Title: Proximity partners of Zika virus NS2B in human HEK293 cells (BioID)

NS2B is the membrane-anchored cofactor of the Zika virus NS3 protease and tethers that protease to the endoplasmic reticulum. Here it was fused to the BirA biotin ligase at either end and expressed on induction in T-REx HEK293 cells. Biotinylated neighbours were captured on streptavidin and compared with negative-control BioID samples.

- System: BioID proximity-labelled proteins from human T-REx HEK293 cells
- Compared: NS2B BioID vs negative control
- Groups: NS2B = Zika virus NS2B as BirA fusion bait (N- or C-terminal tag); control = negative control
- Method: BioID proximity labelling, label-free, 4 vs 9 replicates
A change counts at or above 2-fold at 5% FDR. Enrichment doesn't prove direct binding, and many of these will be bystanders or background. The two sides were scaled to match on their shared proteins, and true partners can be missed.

Of 9313 proteins compared, 178 were enriched.

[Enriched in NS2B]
Symbol	Protein id	Factor	Replicates agreeing
BAG6	P46379	48-fold	4/4
SOAT1	P35610	41-fold	4/4
LMAN1	P49257	39-fold	4/4
GPAT3	Q53EU6	32-fold	4/4
TMEM38B	Q9NVV0	32-fold	4/4
DHRS7	Q9Y394	32-fold	4/4
UGGT1	Q9NYU2	29-fold	4/4
MYH10	P35580	29-fold	4/4
ATP6AP1	Q15904	28-fold	4/4
HS2ST1	Q7LGA3	27-fold	4/4
NDC1	Q9BTX1	26-fold	4/4
CCDC47	Q96A33	26-fold	4/4
ISOC2	Q96AB3	26-fold	4/4
MAGT1	Q9H0U3	24-fold	4/4
ATP6AP2	O75787	23-fold	4/4
GANAB	Q14697	23-fold	4/4
HUWE1	Q7Z6Z7	23-fold	4/4
ATP13A1	Q9HD20	23-fold	4/4
EMC7	Q9NPA0	22-fold	4/4
DBT	P11182	22-fold	4/4
SSR1	P43307	21-fold	4/4
EMC1	Q8N766	20-fold	4/4
EMC2	Q15006	19-fold	4/4
ARL6IP5	O75915	19-fold	4/4
UBXN4	Q92575	18-fold	4/4
STT3B	Q8TCJ2	17-fold	4/4
POR	P16435	16-fold	4/4
UBE2J1	Q9Y385	16-fold	4/4
CLGN	O14967	16-fold	4/4
CALR	P27797	16-fold	4/4
PEX11B	O96011	16-fold	4/4
DNAJC1	Q96KC8	16-fold	4/4
CISD2	Q8N5K1	15-fold	4/4
TMEM161A	Q9NX61	15-fold	4/4
PDIA3	P30101	14-fold	4/4
CANX	P27824	14-fold	4/4
PIGS	Q96S52	14-fold	4/4
UTP15	Q8TED0	14-fold	4/4
PDIA4	P13667	14-fold	4/4
XP_003960484.1	XP_003960484.1	14-fold	4/4
VMA21	Q3ZAQ7	13-fold	4/4
HMOX2	P30519	13-fold	4/4
ATP2B1	P20020	13-fold	4/4
MYO1D	O94832	12-fold	4/4
KTN1	Q86UP2	12-fold	4/4
NUP210	Q8TEM1	12-fold	4/4
PRKCSH	P14314	12-fold	4/4
CLCC1	Q96S66	11-fold	4/4
SRRM2	Q9UQ35	11-fold	4/4
OAT	P04181	11-fold	4/4
BRI3BP	Q8WY22	11-fold	4/4
GPAT4	Q86UL3	11-fold	4/4
SLC1A3	P43003	11-fold	4/4
MOSPD2	Q8NHP6	11-fold	4/4
EMC3	Q9P0I2	11-fold	4/4
GET4	Q7L5D6	11-fold	4/4
ABCD3	P28288	10-fold	4/4
ERLIN2	O94905	10-fold	4/4
UBR4	Q5T4S7	10-fold	4/4
HM13	Q8TCT9	10-fold	4/4
FAF2	Q96CS3	10-fold	4/4
PREB	Q9HCU5	9.9-fold	4/4
VEZT	Q9HBM0	9.9-fold	4/4
EMC8	O43402	9.8-fold	4/4
SAR1B	Q9Y6B6	9.6-fold	4/4
AAAS	Q9NRG9	9.5-fold	4/4
ARMC10	Q8N2F6	9.5-fold	4/4
TRIM13	O60858	9.5-fold	4/4
PANX1	Q96RD7	9.2-fold	4/4
PDZD8	Q8NEN9	9.1-fold	4/4
VPS13D	Q5THJ4	9-fold	4/4
COL9A1	P20849	8.8-fold	4/4
HSP90B1	P14625	8.6-fold	4/4
BIRC6	Q9NR09	8.6-fold	4/4
LRPPRC	P42704	8.6-fold	4/4
P4HB	P07237	8.5-fold	4/4
SMN1	Q16637	8.4-fold	4/4
CLTC	Q00610	8.4-fold	4/4
TMX1	Q9H3N1	8.2-fold	4/4
MTARC2	Q969Z3	8.2-fold	4/4
LONP1	P36776	8.1-fold	4/4
GPR89A	B7ZAQ6	8.1-fold	4/4
EBP	Q15125	8-fold	4/4
RABL3	Q5HYI8	8-fold	4/4
EIF2AK3	Q9NZJ5	7.9-fold	4/4
HSPBP1	Q9NZL4	7.8-fold	4/4
SLC33A1	O00400	7.8-fold	4/4
LMF2	Q9BU23	7.8-fold	4/4
IPO4	Q8TEX9	7.7-fold	4/4
SPCS2	Q15005	7.7-fold	4/4
ZMPSTE24	O75844	7.7-fold	4/4
DOLPP1	Q86YN1	7.6-fold	4/4
ATAD1	Q8NBU5	7.6-fold	4/4
PSMD13	Q9UNM6	7.5-fold	4/4
DYNC1H1	Q14204	7.5-fold	4/4
WDR6	Q9NNW5	7.2-fold	4/4
CCDC88A	Q3V6T2	7.2-fold	4/4
DDX20	Q9UHI6	7.1-fold	4/4
STX18	Q9P2W9	7.1-fold	4/4
NDUFS3	O75489	7-fold	4/4
DGKH	Q86XP1	7-fold	4/4
RHBDD2	Q6NTF9	6.7-fold	4/4
LRRC8D	Q7L1W4	6.7-fold	4/4
TMEM201	Q5SNT2	6.7-fold	4/4
EIF6	P56537	6.5-fold	4/4
EI24	O14681	6.4-fold	4/4
GFRA4	Q9GZZ7	6.4-fold	4/4
EPPK1	P58107	6.3-fold	4/4
RPN1	P04843	6.2-fold	4/4
UTY	O14607	6.2-fold	4/4
CKAP4	Q07065	6.2-fold	4/4
IMMT	Q16891	6.1-fold	4/4
UBL4A	P11441	6.1-fold	4/4
ZNF713	Q8N859	6.1-fold	4/4
PRDX3	P30048	6-fold	4/4
PCCA	P05165	6-fold	4/4
HAS1	Q92839	6-fold	4/4
TOR1AIP1	Q5JTV8	6-fold	4/4
SEC16A	O15027	6-fold	4/4
ACACA	Q13085	5.9-fold	4/4
FLOT2	Q14254	5.9-fold	4/4
FLOT1	O75955	5.7-fold	4/4
ATG7	O95352	5.7-fold	4/4
TXNDC5	Q8NBS9	5.7-fold	4/4
OCIAD1	Q9NX40	5.6-fold	4/4
RPL32	P62910	5.6-fold	4/4
HYOU1	Q9Y4L1	5.5-fold	4/4
PTDSS1	P48651	5.5-fold	4/4
DDOST	P39656	5.5-fold	4/4
TMCO1	Q9UM00	5.5-fold	4/4
PCCB	P05166	5.4-fold	4/4
SPCS3	P61009	5.3-fold	4/4
MBOAT7	Q96N66	5.2-fold	4/4
HELZ	P42694	5.1-fold	4/4
SRSF1	Q07955	5.1-fold	4/4
FKBP8	Q14318	5-fold	4/4
NEDD4	P46934	4.9-fold	4/4
BRIX1	Q8TDN6	4.8-fold	4/4
AUP1	Q9Y679	4.8-fold	4/4
PGRMC2	O15173	4.7-fold	4/4
AIMP2	Q13155	4.7-fold	4/4
RPL18A	Q02543	4.6-fold	4/4
SRSF10	O75494	4.6-fold	4/4
GRAMD1A	Q96CP6	4.6-fold	4/4
LRRC59	Q96AG4	4.6-fold	4/4
MYH9	P35579	4.5-fold	4/4
ST13	P50502	4.4-fold	4/4
CFAP46	Q8IYW2	4.4-fold	4/4
PIGU	Q9H490	4.4-fold	4/4
DHCR7	Q9UBM7	4.3-fold	4/4
SRSF3	P84103	4.2-fold	4/4
RER1	O15258	4.1-fold	4/4
RAB7A	P51149	4-fold	4/4
NDUFA9	Q16795	4-fold	4/4
MIA3	Q5JRA6	4-fold	4/4
TACC1	O75410	4-fold	4/4
TMEM209	Q96SK2	3.9-fold	4/4
STIM1	Q13586	3.9-fold	4/4
SEC22B	O75396	3.9-fold	4/4
SPEN	Q96T58	3.8-fold	4/4
UCHL1	P09936	3.8-fold	4/4
YKT6	O15498	3.7-fold	4/4
RPN2	P04844	3.7-fold	4/4
DNAJC13	O75165	3.6-fold	4/4
ITPR3	Q14573	3.6-fold	4/4
SEC11A	P67812	3.5-fold	4/4
MYL6	P60660	3.5-fold	4/4
MRPL41	Q8IXM3	3.4-fold	4/4
SRPRA	P08240	3.4-fold	4/4
PRKDC	P78527	3.2-fold	4/4
DNM1L	O00429	3-fold	4/4
ESYT1	Q9BSJ8	2.9-fold	4/4

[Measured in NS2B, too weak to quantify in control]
Gene name	Accession	Replicates detected
NOMO2/NOMO3	Q5JPE7	4/4
ACBD5	Q5T8D3	4/4
WFS1	O76024	4/4
VMA12	Q8N511	4/4
MMGT1	Q8N4V1	4/4
EMC9	Q9Y3B6	4/4

ER membrane protein complex subunits (EMC1, EMC2, EMC7, EMC9, MMGT1) are among the enriched proteins. So are glycoprotein quality-control enzymes, namely the folding sensor UGGT1 and glucosidase II (GANAB).